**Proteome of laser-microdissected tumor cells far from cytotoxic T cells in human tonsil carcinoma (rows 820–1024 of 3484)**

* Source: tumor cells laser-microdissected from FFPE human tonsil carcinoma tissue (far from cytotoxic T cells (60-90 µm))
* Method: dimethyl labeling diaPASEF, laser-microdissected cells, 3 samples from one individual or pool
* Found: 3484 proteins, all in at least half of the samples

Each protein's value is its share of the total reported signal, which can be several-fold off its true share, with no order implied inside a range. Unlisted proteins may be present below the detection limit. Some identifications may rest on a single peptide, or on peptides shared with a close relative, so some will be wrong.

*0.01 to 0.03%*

| gene | name |
| --- | --- |
| ABCF1 | ATP-binding cassette sub-family F member 1 |
| ABHD14B | Putative protein-lysine deacylase ABHD14B |
| ACAT1 | Acetyl-CoA acetyltransferase, mitochondrial |
| ACTR1B | Beta-centractin |
| ADSS2 | Adenylosuccinate synthetase isozyme 2 |
| AGRN | Agrin |
| AK2 | Adenylate kinase 2, mitochondrial |
| AKR1B1 | Aldo-keto reductase family 1 member B1 |
| ALDH3A1 | Aldehyde dehydrogenase, dimeric NADP-preferring |
| ALYREF | THO complex subunit 4 |
| ANXA11 | Annexin A11 |
| ANXA5 | Annexin A5 |
| ARCN1 | Coatomer subunit delta |
| ARL1 | ADP-ribosylation factor-like protein 1 |
| ATG3 | Ubiquitin-like-conjugating enzyme ATG3 |
| ATG7 | Ubiquitin-like modifier-activating enzyme ATG7 |
| ATP6V1G1 | V-type proton ATPase subunit G 1 |
| BAZ1B | Tyrosine-protein kinase BAZ1B |
| BLOC1S4 | Biogenesis of lysosome-related organelles complex 1 subunit 4 |
| BRI3BP | BRI3-binding protein |
| CAND1 | Cullin-associated NEDD8-dissociated protein 1 |
| CBR3 | Carbonyl reductase [NADPH] 3 |
| CCT3 | T-complex protein 1 subunit gamma |
| CCT4 | T-complex protein 1 subunit delta |
| CD44 | CD44 antigen |
| CD47 | Leukocyte surface antigen CD47 |
| CES1 | Liver carboxylesterase 1 |
| CHP1 | Calcineurin B homologous protein 1 |
| CHTOP | Chromatin target of PRMT1 protein |
| CLTC | Clathrin heavy chain 1 |
| CLU | Clusterin |
| CNOT3 | CCR4-NOT transcription complex subunit 3 |
| COASY | Bifunctional coenzyme A synthase |
| COG6 | Conserved oligomeric Golgi complex subunit 6 |
| COL1A1 | Collagen alpha-1(I) chain |
| COL1A2 | Collagen alpha-2(I) chain |
| CORO1A | Coronin-1A |
| CP | Ceruloplasmin |
| CPSF1 | Cleavage and polyadenylation specificity factor subunit 1 |
| CPSF6 | Cleavage and polyadenylation specificity factor subunit 6 |
| CRABP2 | Cellular retinoic acid-binding protein 2 |
| CSK | Tyrosine-protein kinase CSK |
| CTNNBL1 | Beta-catenin-like protein 1 |
| CTSD | Cathepsin D |
| CYBA | Cytochrome b-245 light chain |
| CYTH1 | Cytohesin-1 |
| DCAF1 | DDB1- and CUL4-associated factor 1 |
| DCAF7 | DDB1- and CUL4-associated factor 7 |
| DDX47 | Probable ATP-dependent RNA helicase DDX47 |
| DDX49 | Probable ATP-dependent RNA helicase DDX49 |
| DIAPH2 | Protein diaphanous homolog 2 |
| DUT | Deoxyuridine 5'-triphosphate nucleotidohydrolase, mitochondrial |
| DYNC1H1 | Cytoplasmic dynein 1 heavy chain 1 |
| EIF2B4 | Translation initiation factor eIF2B subunit delta |
| EIF3I | Eukaryotic translation initiation factor 3 subunit I |
| EIF4A2 | Eukaryotic initiation factor 4A-II |
| EIF4A3 | Eukaryotic initiation factor 4A-III |
| EIF4B | Eukaryotic translation initiation factor 4B |
| EMD | Emerin |
| ENOPH1 | Enolase-phosphatase E1 |
| EPHX2 | Bifunctional epoxide hydrolase 2 |
| ERLIN1 | Erlin-1 |
| ERLIN2 | Erlin-2 |
| ERP44 | Endoplasmic reticulum resident protein 44 |
| FAM83H | Protein FAM83H |
| FLOT1 | Flotillin-1 |
| G6PD | Glucose-6-phosphate 1-dehydrogenase |
| GALM | Galactose mutarotase |
| GFUS | GDP-L-fucose synthase |
| GGCT | Gamma-glutamylcyclotransferase |
| GNAI2 | Guanine nucleotide-binding protein G(i) subunit alpha-2 |
| GNG12 | Guanine nucleotide-binding protein G(I)/G(S)/G(O) subunit gamma-12 |
| GOT1 | Aspartate aminotransferase, cytoplasmic |
| GPD2 | Glycerol-3-phosphate dehydrogenase, mitochondrial |
| GPR89A/GPR89B | Golgi pH regulator A |
| GRIPAP1 | GRIP1-associated protein 1 |
| GSDMB | Gasdermin-B |
| GSN | Gelsolin |
| HDLBP | Vigilin |
| HIBADH | 3-hydroxyisobutyrate dehydrogenase, mitochondrial |
| HLA-DQB1 | HLA class II histocompatibility antigen, DQ beta 1 chain |
| HNRNPA3 | Heterogeneous nuclear ribonucleoprotein A3 |
| HNRNPC | Heterogeneous nuclear ribonucleoproteins C1/C2 |
| HNRNPH3 | Heterogeneous nuclear ribonucleoprotein H3 |
| HSF1 | Heat shock factor protein 1 |
| HYOU1 | Hypoxia up-regulated protein 1 |
| IDH2 | Isocitrate dehydrogenase [NADP], mitochondrial |
| IGHV3-7 | Immunoglobulin heavy variable 3-7 |
| ILF2 | Interleukin enhancer-binding factor 2 |
| ILF3 | Interleukin enhancer-binding factor 3 |
| IMPA1 | Inositol monophosphatase 1 |
| IRS2 | Insulin receptor substrate 2 |
| ISYNA1 | Inositol-3-phosphate synthase 1 |
| KIF5B | Kinesin-1 heavy chain |
| LAMB3 | Laminin subunit beta-3 |
| LDAH | Lipid droplet-associated hydrolase |
| LETM1 | Mitochondrial proton/calcium exchanger protein |
| LMO7 | LIM domain only protein 7 |
| LRPPRC | Leucine-rich PPR motif-containing protein, mitochondrial |
| LUC7L3 | Luc7-like protein 3 |
| LYPLA2 | Acyl-protein thioesterase 2 |
| MAPK1 | Mitogen-activated protein kinase 1 |
| ME2 | NAD-dependent malic enzyme, mitochondrial |
| MGME1 | Mitochondrial genome maintenance exonuclease 1 |
| MMP10 | Stromelysin-2 |
| MOGS | Mannosyl-oligosaccharide glucosidase |
| MPHOSPH8 | M-phase phosphoprotein 8 |
| MRPS31 | Small ribosomal subunit protein mS31 |
| MSH2 | DNA mismatch repair protein Msh2 |
| NADK2 | NAD kinase 2, mitochondrial |
| NAE1 | NEDD8-activating enzyme E1 regulatory subunit |
| NAPA | Alpha-soluble NSF attachment protein |
| NCSTN | Nicastrin |
| NIF3L1 | NIF3-like protein 1 |
| NOP56 | Nucleolar protein 56 |
| NR4A2 | Nuclear receptor subfamily 4 group A member 2 |
| NUDC | Nuclear migration protein nudC |
| NUP98 | Nuclear pore complex protein Nup98-Nup96 |
| OGDH | 2-oxoglutarate dehydrogenase complex component E1 |
| OPLAH | 5-oxoprolinase |
| ORM1 | Alpha-1-acid glycoprotein 1 |
| OSBP | Oxysterol-binding protein 1 |
| PABPC4 | Polyadenylate-binding protein 4 |
| PCCB | Propionyl-CoA carboxylase beta chain, mitochondrial |
| PCK2 | Phosphoenolpyruvate carboxykinase [GTP], mitochondrial |
| PCYOX1 | Prenylcysteine oxidase 1 |
| PCYT1A | Choline-phosphate cytidylyltransferase A |
| PDAP1 | 28 kDa heat- and acid-stable phosphoprotein |
| PDCD11 | Protein RRP5 homolog |
| PDCD4 | Programmed cell death protein 4 |
| PDCD6IP | Programmed cell death 6-interacting protein |
| PDLIM5 | PDZ and LIM domain protein 5 |
| PDS5B | Sister chromatid cohesion protein PDS5 homolog B |
| PFN2 | Profilin-2 |
| PGM2 | Phosphopentomutase |
| PGRMC1 | Membrane-associated progesterone receptor component 1 |
| PHIP | PH-interacting protein |
| PIAS1/PIAS2 | E3 SUMO-protein ligase PIAS1 |
| PLG | Plasminogen |
| PLPBP | Pyridoxal phosphate homeostasis protein |
| PML | Protein PML |
| POLR1C | DNA-directed RNA polymerases I and III subunit RPAC1 |
| POR | NADPH--cytochrome P450 reductase |
| PPP1CA | Serine/threonine-protein phosphatase PP1-alpha catalytic subunit |
| PRPF8 | Pre-mRNA-processing-splicing factor 8 |
| PRXL2A | Peroxiredoxin-like 2A |
| PSMB10 | Proteasome subunit beta type-10 |
| PSMB8 | Proteasome subunit beta type-8 |
| PSMC2 | 26S proteasome regulatory subunit 7 |
| PSMC6 | 26S proteasome regulatory subunit 10B |
| PSMD2 | 26S proteasome non-ATPase regulatory subunit 2 |
| RAE1 | mRNA export factor RAE1 |
| RANGAP1 | Ran GTPase-activating protein 1 |
| RARS1 | Arginine--tRNA ligase, cytoplasmic |
| RELA | Transcription factor p65 |
| RETREG3 | Reticulophagy regulator 3 |
| RFTN1 | Raftlin |
| RPL12 | Large ribosomal subunit protein uL11 |
| RPL17 | Large ribosomal subunit protein uL22 |
| RPL26 | Large ribosomal subunit protein uL24 |
| RPL6 | Large ribosomal subunit protein eL6 |
| RPS24 | Small ribosomal subunit protein eS24 |
| RPS7 | Small ribosomal subunit protein eS7 |
| RTRAF | RNA transcription, translation and transport factor protein |
| SEPTIN9 | Septin-9 |
| SMC3 | Structural maintenance of chromosomes protein 3 |
| SNRNP200 | U5 small nuclear ribonucleoprotein 200 kDa helicase |
| SNRPB/SNRPN | Small nuclear ribonucleoprotein-associated proteins B and B' |
| SORBS3 | Vinexin |
| SPTLC1 | Serine palmitoyltransferase 1 |
| SRI | Sorcin |
| SRP14 | Signal recognition particle 14 kDa protein |
| SRRM2 | Serine/arginine repetitive matrix protein 2 |
| SRSF1 | Serine/arginine-rich splicing factor 1 |
| SRSF5 | Serine/arginine-rich splicing factor 5 |
| SSR1 | Translocon-associated protein subunit alpha |
| SSRP1 | FACT complex subunit SSRP1 |
| STAU1 | Double-stranded RNA-binding protein Staufen homolog 1 |
| STK24 | Serine/threonine-protein kinase 24 |
| SUN1 | SUN domain-containing protein 1 |
| SUPT5H | Transcription elongation factor SPT5 |
| TCP1 | T-complex protein 1 subunit alpha |
| TGFBI | Transforming growth factor-beta-induced protein ig-h3 |
| TGM2 | Protein-glutamine gamma-glutamyltransferase 2 |
| TLN1 | Talin-1 |
| TMBIM6 | Bax inhibitor 1 |
| TMEM63A | Mechanosensitive cation channel TMEM63A |
| TNC | Tenascin |
| TOP2B | DNA topoisomerase 2-beta |
| TPD52 | Tumor protein D52 |
| TPM1 | Tropomyosin alpha-1 chain |
| TPP2 | Tripeptidyl-peptidase 2 |
| TSTD1 | Thiosulfate:glutathione sulfurtransferase |
| TXNDC5 | Thioredoxin domain-containing protein 5 |
| TXNRD1 | Thioredoxin reductase 1, cytoplasmic |
| TYMP | Thymidine phosphorylase |
| UBA2 | SUMO-activating enzyme subunit 2 |
| UBE2I | SUMO-conjugating enzyme UBC9 |
| UFM1 | Ubiquitin-fold modifier 1 |
| UQCRFS1 | Cytochrome b-c1 complex subunit Rieske, mitochondrial |
| USO1 | General vesicular transport factor p115 |
| USP5 | Ubiquitin carboxyl-terminal hydrolase 5 |
| VAPB | Vesicle-associated membrane protein-associated protein B/C |
| VPS35 | Vacuolar protein sorting-associated protein 35 |
| VPS4B | Vacuolar protein sorting-associated protein 4B |